== RHPN2 (Rhophilin Rho GTPase binding protein 2) in Sus scrofa [I3LRU1] ==

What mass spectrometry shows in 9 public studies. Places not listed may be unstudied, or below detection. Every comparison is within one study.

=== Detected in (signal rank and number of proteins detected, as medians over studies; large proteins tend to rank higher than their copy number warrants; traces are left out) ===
IPEC-J2 cells	#820 of 2000 (1 study)
IPEC-J2 cells (Sus scrofa with Salmonella enterica)	#1100 of 2100 (1 study)
anterior pituitary cells	#2700 of 6400 (1 study)
pancreatic ductal organoids	#3100 of 8300 (1 study)
proximal colon	#2100 of 3500 (1 study)
pancreas	#3100 of 6500 (2 studies, 2300 to 3900)
liver	#3500 of 5600 (1 study)
caudate nucleus	#3300 of 5100 (1 study)
pituitary gland	#3800 of 6400 (1 study)